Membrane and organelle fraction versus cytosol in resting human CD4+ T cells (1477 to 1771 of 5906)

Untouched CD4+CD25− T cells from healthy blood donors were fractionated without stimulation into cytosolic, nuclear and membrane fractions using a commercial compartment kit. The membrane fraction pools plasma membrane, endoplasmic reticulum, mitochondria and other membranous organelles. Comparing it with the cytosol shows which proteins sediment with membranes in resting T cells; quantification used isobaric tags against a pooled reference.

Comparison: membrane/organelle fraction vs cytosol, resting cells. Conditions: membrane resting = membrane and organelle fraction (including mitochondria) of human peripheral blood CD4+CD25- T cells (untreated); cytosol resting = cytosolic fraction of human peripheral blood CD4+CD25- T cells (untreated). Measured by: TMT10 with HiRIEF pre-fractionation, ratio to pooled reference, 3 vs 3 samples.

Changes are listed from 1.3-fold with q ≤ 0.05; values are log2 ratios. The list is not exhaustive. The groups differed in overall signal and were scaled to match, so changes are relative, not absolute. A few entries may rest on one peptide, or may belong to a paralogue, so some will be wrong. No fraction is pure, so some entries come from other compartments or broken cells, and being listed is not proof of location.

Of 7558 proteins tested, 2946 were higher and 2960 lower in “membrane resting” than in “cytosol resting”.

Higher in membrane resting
  Transmembrane protein 65 (TMEM65)  +2.0, 3/3 agree
  acyl-CoA synthetase long-chain family member 1 (ACSL1)  +2.0, 3/3 agree
  Tumor necrosis factor receptor superfamily member 1B (TNFRSF1B)  +2.0, 3/3 agree
  Mitochondrial antiviral-signaling protein (MAVS)  +2.0, 3/3 agree
  Golgin subfamily A member 5 (GOLGA5)  +2.0, 3/3 agree
  Polypeptide N-acetylgalactosaminyltransferase 11 (GALNT11)  +2.0, 3/3 agree
  ADP-dependent glucokinase (ADPGK)  +2.0, 3/3 agree
  Metalloendopeptidase OMA1, mitochondrial (OMA1)  +2.0, 3/3 agree
  Mitochondrial Rho GTPase 1 (RHOT1)  +2.0, 2/2 agree
  Small ribosomal subunit protein uS12m (MRPS12)  +2.0, 3/3 agree
  GEL complex subunit OPTI (RAB5IF)  +2.0, 3/3 agree
  Mitochondrial import receptor subunit TOM70 (TOMM70)  +2.0, 3/3 agree
  TBC1 domain family member 20 (TBC1D20)  +2.0, 3/3 agree
  Succinate dehydrogenase assembly factor 4, mitochondrial (SDHAF4)  +2.0, 3/3 agree
  Translational activator of cytochrome c oxidase 1 (TACO1)  +2.0, 3/3 agree
  transmembrane BAX inhibitor motif containing 1 (TMBIM1)  +2.0, 3/3 agree
  Peroxisomal trans-2-enoyl-CoA reductase (PECR)  +2.0, 3/3 agree
  12S rRNA N(4)-cytidine methyltransferase METTL15 (METTL15)  +2.0, 3/3 agree
  Anoctamin-10 (ANO10)  +2.0, 3/3 agree
  solute carrier family 38 member 2 (SLC38A2)  +2.0, 2/2 agree
  E3 UFM1-protein ligase 1 (UFL1)  +2.0, 3/3 agree
  transmembrane protein 87A (TMEM87A)  +2.0, 3/3 agree
  Endoplasmic reticulum-Golgi intermediate compartment protein 1 (ERGIC1)  +2.0, 3/3 agree
  stomatin like 2 (STOML2)  +2.0, 2/2 agree
  ATP synthase F(1) complex subunit beta, mitochondrial (ATP5F1B)  +2.0, 3/3 agree
  Signal peptidase complex subunit 2 (SPCS2)  +2.0, 3/3 agree
  aarF domain containing kinase 2 (ADCK2)  +2.0, 3/3 agree
  Inositol 1,4,5-trisphosphate-gated calcium channel ITPR1 (ITPR1)  +2.0, 3/3 agree
  NBAS subunit of NRZ tethering complex (NBAS)  +2.0, 3/3 agree
  T cell receptor alpha variable 9-1 (TRAV9-1)  +2.0, 3/3 agree
  Polypeptide N-acetylgalactosaminyltransferase 1 (GALNT1)  +2.0, 3/3 agree
  cytochrome c oxidase subunit 7C (COX7C)  +2.0, 3/3 agree
  Serine beta-lactamase-like protein LACTB, mitochondrial (LACTB)  +2.0, 3/3 agree
  Diacylglycerol O-acyltransferase 1 (DGAT1)  +2.0, 3/3 agree
  Peptidyl-prolyl cis-trans isomerase F, mitochondrial (PPIF)  +2.0, 3/3 agree
  Dihydroorotate dehydrogenase (quinone), mitochondrial (DHODH)  +2.0, 3/3 agree
  NAD-dependent malic enzyme, mitochondrial (ME2)  +2.0, 3/3 agree
  Phosphatidylserine synthase 1 (PTDSS1)  +2.0, 3/3 agree
  Immediate early response 3-interacting protein 1 (IER3IP1)  +2.0, 2/2 agree
  Very-long-chain (3R)-3-hydroxyacyl-CoA dehydratase 3 (HACD3)  +2.0, 3/3 agree
  Enhancer of rudimentary homolog (ERH)  +2.0, 3/3 agree
  Mannosyl-oligosaccharide 1,2-alpha-mannosidase IB (MAN1A2)  +2.0, 3/3 agree
  lymphoid restricted membrane protein (LRMP)  +2.0, 3/3 agree
  tRNA methyltransferase 10 homolog C (TRMT10C)  +2.0, 3/3 agree
  tRNA 5-methylaminomethyl-2-thiouridylate methyltransferase (TRMU)  +2.0, 3/3 agree
  NADH dehydrogenase [ubiquinone] iron-sulfur protein 3, mitochondrial (NDUFS3)  +2.0, 3/3 agree
  Transmembrane protein 230 (TMEM230)  +2.0, 3/3 agree
  SEC11 homolog A, signal peptidase complex subunit (SEC11A)  +2.0, 3/3 agree
  Golgin subfamily B member 1 (GOLGB1)  +2.0, 3/3 agree
  transmembrane protein 38B (TMEM38B)  +2.0, 2/2 agree
  Large ribosomal subunit protein uL14m (MRPL14)  +2.0, 3/3 agree
  ER membrane protein complex subunit 10 (EMC10)  +2.0, 3/3 agree
  T cell receptor beta variable 20-1 (TRBV20-1)  +2.0, 3/3 agree
  ADP-ribose glycohydrolase MACROD1 (MACROD1)  +2.0, 3/3 agree
  Presequence protease, mitochondrial (PITRM1)  +2.0, 3/3 agree
  5-taurinomethyluridine-[tRNA] synthase subunit GTPB3, mitochondrial (GTPBP3)  +2.0, 3/3 agree
  NADPH--cytochrome P450 reductase (POR)  +2.0, 3/3 agree
  Serine hydrolase BPHL (BPHL)  +2.0, 3/3 agree
  Serine incorporator 1 (SERINC1)  +2.0, 3/3 agree
  glutamyl-tRNA(Gln) amidotransferase, subunit B (GATB)  +2.0, 3/3 agree
  acylglycerol kinase (AGK)  +2.0, 3/3 agree
  glutamyl-tRNA synthetase 2, mitochondrial (EARS2)  +2.0, 3/3 agree
  Sideroflexin-3 (SFXN3)  +2.0, 3/3 agree
  Serine/threonine-protein kinase/endoribonuclease IRE1 (ERN1)  +2.0, 3/3 agree
  SCO1 cytochrome c oxidase assembly protein (SCO1)  +2.0, 3/3 agree
  NADH dehydrogenase [ubiquinone] 1 subunit C2 (NDUFC2)  +2.0, 3/3 agree
  Epimerase family protein SDR39U1 (SDR39U1)  +2.0, 3/3 agree
  upstream binding transcription factor, RNA polymerase I (UBTF)  +2.0, 3/3 agree
  S-geranylgeranyl-glutathione receptor P2RY8 (P2RY8)  +2.0, 3/3 agree
  Endoplasmic reticulum mannosyl-oligosaccharide 1,2-alpha-mannosidase (MAN1B1)  +2.0, 3/3 agree
  Inhibitor of growth protein 1 (ING1)  +2.0, 3/3 agree
  Probable ATP-dependent RNA helicase DDX28 (DDX28)  +2.0, 3/3 agree
  Palmitoyl-protein thioesterase ABHD10, mitochondrial (ABHD10)  +2.0, 3/3 agree
  mitochondrial ribosomal protein L28 (MRPL28)  +2.0, 3/3 agree
  T cell receptor alpha variable 8-3 (TRAV8-3)  +2.0, 3/3 agree
  Transcription factor MafF (MAFF)  +2.0, 2/2 agree
  Pyruvate dehydrogenase E1 component subunit alpha, somatic form, mitochondrial (PDHA1)  +2.0, 3/3 agree
  Testis-expressed protein 264 (TEX264)  +2.0, 3/3 agree
  CD27 antigen (CD27)  +2.0, 3/3 agree
  dpy-19 like 1 (C. elegans) (DPY19L1)  +2.0, 3/3 agree
  chondroitin polymerizing factor 2 (CHPF2)  +2.0, 2/2 agree
  FK506 binding protein 11 (FKBP11)  +2.0, 3/3 agree
  Stromal interaction molecule 1 (STIM1)  +2.0, 3/3 agree
  T-cell immunomodulatory protein (ITFG1)  +2.0, 3/3 agree
  Nuclear envelope pore membrane protein POM 121C (POM121C)  +2.0, 2/2 agree
  ATP-binding cassette sub-family B member 10, mitochondrial (ABCB10)  +2.0, 3/3 agree
  Stomatin-like protein 2, mitochondrial (STOML2)  +2.0, 3/3 agree
  coiled-coil domain containing 126 (CCDC126)  +2.0, 2/2 agree
  ENSP00000476225.1  +2.0, 3/3 agree
  Thioredoxin reductase-like selenoprotein T (SELENOT)  +2.0, 3/3 agree
  citrate synthase (CS)  +2.0, 3/3 agree
  Soluble calcium-activated nucleotidase 1 (CANT1)  +2.0, 3/3 agree
  late endosomal/lysosomal adaptor, MAPK and MTOR activator 4 (LAMTOR4)  +2.0, 3/3 agree
  Small ribosomal subunit protein mS29 (DAP3)  +2.0, 3/3 agree
  solute carrier family 39 member 8 (SLC39A8)  +2.0, 3/3 agree
  UDP-N-acetylglucosamine transporter (SLC35A3)  +2.0, 3/3 agree
  FAST kinase domain-containing protein 4 (TBRG4)  +2.0, 3/3 agree
  Protein disulfide-isomerase A5 (PDIA5)  +2.0, 3/3 agree
  4-aminobutyrate aminotransferase, mitochondrial (ABAT)  +2.0, 3/3 agree
  Golgin subfamily A member 7 (GOLGA7)  +2.0, 3/3 agree
  Protein phosphatase PTC7 homolog (PPTC7)  +2.0, 3/3 agree
  Large ribosomal subunit protein uL24m (MRPL24)  +2.0, 3/3 agree
  POC1B-GALNT4 readthrough (POC1B-GALNT4)  +2.0, 3/3 agree
  Carbonic anhydrase 5B, mitochondrial (CA5B)  +2.0, 3/3 agree
  N-acetylgalactosaminyltransferase 7 (GALNT7)  +2.0, 3/3 agree
  Propionyl-CoA carboxylase beta chain, mitochondrial (PCCB)  +2.0, 3/3 agree
  Persulfide dioxygenase ETHE1, mitochondrial (ETHE1)  +2.0, 3/3 agree
  Amyloid beta precursor like protein 2 (APLP2)  +2.0, 3/3 agree
  Lipoamide acyltransferase component of branched-chain alpha-keto acid dehydrogenase complex, mitochondrial (DBT)  +2.0, 3/3 agree
  Xyloside xylosyltransferase 1 (XXYLT1)  +2.0, 3/3 agree
  Antizyme inhibitor 2 (AZIN2)  +1.9, 2/2 agree
  HLA class II histocompatibility antigen, DR alpha chain (HLA-DRA)  +1.9, 3/3 agree
  Large ribosomal subunit protein uL29m (MRPL47)  +1.9, 3/3 agree
  Threonine--tRNA ligase, mitochondrial (TARS2)  +1.9, 3/3 agree
  NADH-cytochrome b5 reductase 1 (CYB5R1)  +1.9, 3/3 agree
  Ribosome-recycling factor, mitochondrial (MRRF)  +1.9, 3/3 agree
  Serine/arginine repetitive matrix protein 2 (SRRM2)  +1.9, 3/3 agree
  NAD kinase 2, mitochondrial (NADK2)  +1.9, 3/3 agree
  ADP/ATP translocase 1 (SLC25A4)  +1.9, 3/3 agree
  endothelin converting enzyme 1 (ECE1)  +1.9, 3/3 agree
  All-trans-retinol 13,14-reductase (RETSAT)  +1.9, 3/3 agree
  Dehydrogenase/reductase SDR family member 1 (DHRS1)  +1.9, 3/3 agree
  Dehydrogenase/reductase SDR family member 7 (DHRS7)  +1.9, 3/3 agree
  Aspartyl/asparaginyl beta-hydroxylase (ASPH)  +1.9, 3/3 agree
  Large ribosomal subunit protein bL33m (MRPL33)  +1.9, 3/3 agree
  NADH dehydrogenase [ubiquinone] 1 beta subcomplex subunit 8, mitochondrial (NDUFB8)  +1.9, 3/3 agree
  TraB domain-containing protein (TRABD)  +1.9, 3/3 agree
  5-taurinomethyluridine-[tRNA] synthase subunit MTO1, mitochondrial (MTO1)  +1.9, 3/3 agree
  Delta-1-pyrroline-5-carboxylate synthase (ALDH18A1)  +1.9, 3/3 agree
  calpain 5 (CAPN5)  +1.9, 3/3 agree
  Secretory carrier-associated membrane protein 1 (SCAMP1)  +1.9, 3/3 agree
  Sodium-coupled neutral amino acid symporter 1 (SLC38A1)  +1.9, 3/3 agree
  FAS-associated factor 2 (FAF2)  +1.9, 3/3 agree
  Metaxin-1 (MTX1)  +1.9, 3/3 agree
  required for meiotic nuclear division 1 homolog (RMND1)  +1.9, 3/3 agree
  Lysocardiolipin acyltransferase 1 (LCLAT1)  +1.9, 3/3 agree
  3-oxoacyl-[acyl-carrier-protein] synthase, mitochondrial (OXSM)  +1.9, 3/3 agree
  Glycosyltransferase 8 domain-containing protein 1 (GLT8D1)  +1.9, 3/3 agree
  Leucine-rich repeats and immunoglobulin-like domains protein 2 (LRIG2)  +1.9, 2/2 agree
  Cytochrome b-c1 complex subunit 1, mitochondrial (UQCRC1)  +1.9, 3/3 agree
  Fibroblast growth factor-binding protein 2 (FGFBP2)  +1.9, 2/2 agree
  Acyl-coenzyme A diphosphatase NUDT19 (NUDT19)  +1.9, 3/3 agree
  mitochondrial ribosome associated GTPase 2 (MTG2)  +1.9, 3/3 agree
  Electron transfer flavoprotein subunit beta (ETFB)  +1.9, 3/3 agree
  T-cell surface glycoprotein CD3 gamma chain (CD3G)  +1.9, 3/3 agree
  15 kDa selenoprotein (ENSP00000484190.1)  +1.9, 3/3 agree
  Yip1 interacting factor homolog A, membrane trafficking protein (YIF1A)  +1.9, 3/3 agree
  Iron-sulfur cluster assembly factor IBA57, mitochondrial (IBA57)  +1.9, 3/3 agree

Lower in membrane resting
  thioredoxin reductase 1 (TXNRD1)  -1.6, 3/3 agree
  Ubiquitin-associated and SH3 domain-containing protein B (UBASH3B)  -1.6, 3/3 agree
  Translation initiation factor eIF2B subunit gamma (EIF2B3)  -1.6, 3/3 agree
  Aldehyde dehydrogenase family 16 member A1 (ALDH16A1)  -1.6, 3/3 agree
  Finkel-Biskis-Reilly murine sarcoma virus (FBR-MuSV) ubiquitously expressed (FAU)  -1.6, 3/3 agree
  Guanylate-binding protein 4 (GBP4)  -1.6, 3/3 agree
  TBC1 domain family member 22A (TBC1D22A)  -1.6, 3/3 agree
  Major vault protein (MVP)  -1.6, 3/3 agree
  Myc box-dependent-interacting protein 1 (BIN1)  -1.6, 3/3 agree
  Mucosa-associated lymphoid tissue lymphoma translocation protein 1 (MALT1)  -1.6, 3/3 agree
  tubulin folding cofactor E (TBCE)  -1.6, 3/3 agree
  signal transducer and activator of transcription 5A (STAT5A)  -1.6, 3/3 agree
  ATPase family gene 2 protein homolog A (AFG2A)  -1.6, 3/3 agree
  Importin-8 (IPO8)  -1.6, 3/3 agree
  Vacuolar protein sorting-associated protein 53 homolog (VPS53)  -1.6, 3/3 agree
  TSC22 domain family protein 1 (TSC22D1)  -1.6, 3/3 agree
  Huntingtin (HTT)  -1.6, 3/3 agree
  Mitogen-activated protein kinase 1 (MAPK1)  -1.6, 3/3 agree
  Phosphatidylinositol 3-kinase regulatory subunit beta (PIK3R2)  -1.6, 3/3 agree
  Eukaryotic translation initiation factor 3 subunit D (EIF3D)  -1.6, 3/3 agree
  Filamin-B (FLNB)  -1.6, 3/3 agree
  Receptor-type tyrosine-protein phosphatase epsilon (PTPRE)  -1.6, 3/3 agree
  Armadillo repeat-containing protein 6 (ARMC6)  -1.6, 3/3 agree
  Tyrosine-protein phosphatase non-receptor type 23 (PTPN23)  -1.6, 3/3 agree
  Hematopoietic lineage cell-specific protein (HCLS1)  -1.6, 3/3 agree
  Cytohesin-2 (CYTH2)  -1.6, 3/3 agree
  Galactokinase (GALK1)  -1.6, 3/3 agree
  Mannose-1-phosphate guanylyltransferase catalytic subunit beta (GMPPB)  -1.6, 3/3 agree
  Amidophosphoribosyltransferase (PPAT)  -1.6, 3/3 agree
  Protein phosphatase 1B (PPM1B)  -1.6, 3/3 agree
  Dynactin subunit 1 (DCTN1)  -1.6, 3/3 agree
  Actin-related protein 10 (ACTR10)  -1.6, 3/3 agree
  Cytoplasmic dynein 1 light intermediate chain 2 (DYNC1LI2)  -1.6, 3/3 agree
  Eukaryotic translation initiation factor 3 subunit H (EIF3H)  -1.6, 3/3 agree
  AP-4 complex subunit sigma-1 (AP4S1)  -1.6, 3/3 agree
  myeloid differentiation primary response 88 (MYD88)  -1.6, 3/3 agree
  26S proteasome non-ATPase regulatory subunit 9 (PSMD9)  -1.6, 3/3 agree
  proline-serine-threonine phosphatase interacting protein 1 (PSTPIP1)  -1.6, 2/2 agree
  Ubiquitin-like modifier-activating enzyme 1 (UBA1)  -1.6, 3/3 agree
  Protein CutA (CUTA)  -1.6, 3/3 agree
  Acyl-CoA-binding domain-containing protein 6 (ACBD6)  -1.6, 3/3 agree
  Caspase-2 (CASP2)  -1.6, 3/3 agree
  nucleosome assembly protein 1 like 1 (NAP1L1)  -1.6, 3/3 agree
  Polyadenylate-binding protein-interacting protein 2B (PAIP2B)  -1.6, 3/3 agree
  Protein FAN (NSMAF)  -1.6, 3/3 agree
  Thymidine phosphorylase (TYMP)  -1.6, 3/3 agree
  Small ribosomal subunit protein RACK1 (RACK1)  -1.6, 3/3 agree
  annexin A6 (ANXA6)  -1.6, 3/3 agree
  EH domain-containing protein 1 (EHD1)  -1.6, 3/3 agree
  Putative hydrolase DDAH2 (DDAH2)  -1.6, 3/3 agree
  Signal transducer and activator of transcription 2 (STAT2)  -1.6, 3/3 agree
  Serine/threonine-protein kinase TBK1 (TBK1)  -1.6, 3/3 agree
  CAP-Gly domain-containing linker protein 4 (CLIP4)  -1.6, 2/2 agree
  phosphoglucomutase 3 (PGM3)  -1.6, 3/3 agree
  Protein phosphatase 1 regulatory subunit 14B (PPP1R14B)  -1.6, 3/3 agree
  Ubiquitin-ribosomal protein eL40 fusion protein (UBA52)  -1.6, 2/2 agree
  Tyrosine--tRNA ligase, cytoplasmic (YARS1)  -1.6, 3/3 agree
  Phosphatidylinositol 3,4,5-trisphosphate 5-phosphatase 1 (INPP5D)  -1.6, 3/3 agree
  Protein THEMIS2 (THEMIS2)  -1.6, 3/3 agree
  Snurportin-1 (SNUPN)  -1.6, 3/3 agree
  Arginine--tRNA ligase, cytoplasmic (RARS1)  -1.6, 3/3 agree
  WAS/WASL-interacting protein family member 1 (WIPF1)  -1.6, 3/3 agree
  GPN-loop GTPase 2 (GPN2)  -1.6, 3/3 agree
  Multivesicular body subunit 12A (MVB12A)  -1.6, 3/3 agree
  Early growth response protein 3 (EGR3)  -1.6, 2/2 agree
  Eukaryotic translation initiation factor 3 subunit G (EIF3G)  -1.6, 3/3 agree
  Septin-1 (SEPTIN1)  -1.6, 3/3 agree
  Elongator complex protein 2 (ELP2)  -1.6, 3/3 agree
  Aldo-keto reductase family 1 member A1 (AKR1A1)  -1.6, 3/3 agree
  Isoleucine--tRNA ligase, cytoplasmic (IARS1)  -1.6, 3/3 agree
  NFKB inhibitor alpha (NFKBIA)  -1.6, 3/3 agree
  GTPase IMAP family member 4 (GIMAP4)  -1.6, 3/3 agree
  RAC-beta serine/threonine-protein kinase (AKT2)  -1.6, 3/3 agree
  NEDD8-activating enzyme E1 regulatory subunit (NAE1)  -1.6, 3/3 agree
  HCLS1-binding protein 3 (HS1BP3)  -1.6, 3/3 agree
  Rho GTPase-activating protein 18 (ARHGAP18)  -1.6, 3/3 agree
  LIM and senescent cell antigen-like-containing domain protein 1 (LIMS1)  -1.6, 3/3 agree
  Galactose-1-phosphate uridylyltransferase (GALT)  -1.6, 3/3 agree
  Exportin-6 (XPO6)  -1.6, 3/3 agree
  UDP-glucose 4-epimerase (GALE)  -1.6, 3/3 agree
  Synaptobrevin homolog YKT6 (YKT6)  -1.6, 3/3 agree
  F-actin-uncapping protein LRRC16A (CARMIL1)  -1.6, 3/3 agree
  Ankyrin repeat domain-containing protein 16 (ANKRD16)  -1.6, 2/2 agree
  Protein mono-ADP-ribosyltransferase PARP4 (PARP4)  -1.6, 3/3 agree
  Methionine--tRNA ligase, cytoplasmic (MARS1)  -1.6, 3/3 agree
  dCTP pyrophosphatase 1 (DCTPP1)  -1.6, 3/3 agree
  Methionine synthase reductase (MTRR)  -1.6, 3/3 agree
  Fatty acid-binding protein 5 (FABP5)  -1.6, 3/3 agree
  Calpain small subunit 1 (CAPNS1)  -1.6, 3/3 agree
  Translation initiation factor eIF2 assembly protein (CDC123)  -1.6, 3/3 agree
  UV excision repair protein RAD23 homolog A (RAD23A)  -1.6, 3/3 agree
  V-type proton ATPase subunit H (ATP6V1H)  -1.6, 3/3 agree
  Amyloid beta A4 precursor protein-binding family B member 1-interacting protein (APBB1IP)  -1.6, 3/3 agree
  Mitogen-activated protein kinase kinase kinase 5 (MAP3K5)  -1.6, 3/3 agree
  Chronophin (PDXP)  -1.6, 3/3 agree
  StAR related lipid transfer domain containing 10 (STARD10)  -1.6, 3/3 agree
  bolA family member 2B (BOLA2B)  -1.6, 3/3 agree
  GTP-binding nuclear protein Ran (RAN)  -1.6, 3/3 agree
  DIS3-like exonuclease 2 (DIS3L2)  -1.6, 3/3 agree
  CHURC1-FNTB readthrough (CHURC1-FNTB)  -1.6, 3/3 agree
  Hepatocyte growth factor-regulated tyrosine kinase substrate (HGS)  -1.6, 3/3 agree
  Protein phosphatase inhibitor 2 (PPP1R2)  -1.6, 3/3 agree
  tubulin folding cofactor A (TBCA)  -1.6, 3/3 agree
  [F-actin]-monooxygenase MICAL1 (MICAL1)  -1.6, 3/3 agree
  RWD domain-containing protein 3 (RWDD3)  -1.6, 2/2 agree
  vesicle trafficking 1 (VTA1)  -1.6, 3/3 agree
  Aminoacyl tRNA synthase complex-interacting multifunctional protein 2 (AIMP2)  -1.6, 3/3 agree
  Protein deacetylase HDAC6 (HDAC6)  -1.6, 3/3 agree
  elongator acetyltransferase complex subunit 4 (ELP4)  -1.6, 3/3 agree
  Probable RNA polymerase II nuclear localization protein SLC7A6OS (SLC7A6OS)  -1.6, 3/3 agree
  SH2/SH3 adapter protein NCK1 (NCK1)  -1.6, 3/3 agree
  Cytochrome b5 reductase 4 (CYB5R4)  -1.6, 3/3 agree
  Rho GTPase-activating protein 1 (ARHGAP1)  -1.6, 3/3 agree
  Microtubule-associated protein 4 (MAP4)  -1.6, 3/3 agree
  Kinesin-like protein KIF3B (KIF3B)  -1.6, 3/3 agree
  Tubulin-specific chaperone cofactor E-like protein (TBCEL)  -1.6, 3/3 agree
  Protein TFG (TFG)  -1.6, 3/3 agree
  Actin-related protein 2/3 complex subunit 3 (ARPC3)  -1.6, 3/3 agree
  Choline/ethanolamine kinase (CHKB)  -1.6, 3/3 agree
  Adaptin ear-binding coat-associated protein 2 (NECAP2)  -1.6, 3/3 agree
  Nuclear receptor 2C2-associated protein (NR2C2AP)  -1.6, 3/3 agree
  Proteasome activator complex subunit 1 (PSME1)  -1.6, 3/3 agree
  Signal transducing adapter molecule 2 (STAM2)  -1.6, 3/3 agree
  Peroxiredoxin-2 (PRDX2)  -1.6, 3/3 agree
  RanBP-type and C3HC4-type zinc finger-containing protein 1 (RBCK1)  -1.6, 3/3 agree
  Protein kinase C delta type (PRKCD)  -1.6, 3/3 agree
  Death-associated protein 1 (DAP)  -1.6, 3/3 agree
  Elongator complex protein 6 (ELP6)  -1.6, 3/3 agree
  Annexin A7 (ANXA7)  -1.6, 3/3 agree
  Ubiquitin/ISG15-conjugating enzyme E2 L6 (UBE2L6)  -1.6, 3/3 agree
  Pleckstrin homology domain-containing family A member 1 (PLEKHA1)  -1.6, 3/3 agree
  Small ribosomal subunit protein uS15 (RPS13)  -1.6, 3/3 agree
  Charged multivesicular body protein 3 (CHMP3)  -1.6, 2/2 agree
  Platelet-activating factor acetylhydrolase IB subunit beta (PAFAH1B1)  -1.6, 3/3 agree
  Leupaxin (LPXN)  -1.6, 3/3 agree
  TNF receptor-associated factor 2 (TRAF2)  -1.6, 3/3 agree
  Vacuolar protein sorting-associated protein 4A (VPS4A)  -1.6, 3/3 agree
  Lactoylglutathione lyase (GLO1)  -1.6, 3/3 agree
  Protein NDRG3 (NDRG3)  -1.6, 3/3 agree
  Ubiquitin-ribosomal protein eS31 fusion protein (RPS27A)  -1.6, 3/3 agree
  Phosphatidylinositol transfer protein alpha isoform (PITPNA)  -1.6, 3/3 agree
  histone deacetylase 8 (HDAC8)  -1.6, 2/2 agree
  Vasodilator-stimulated phosphoprotein (VASP)  -1.6, 3/3 agree
  Threonylcarbamoyl-AMP synthase (YRDC)  -1.6, 3/3 agree
  Leucine carboxyl methyltransferase 1 (LCMT1)  -1.6, 3/3 agree
  DNA-(apurinic or apyrimidinic site) endonuclease 2 (APEX2)  -1.6, 2/2 agree
  Sorting nexin-5 (SNX5)  -1.6, 3/3 agree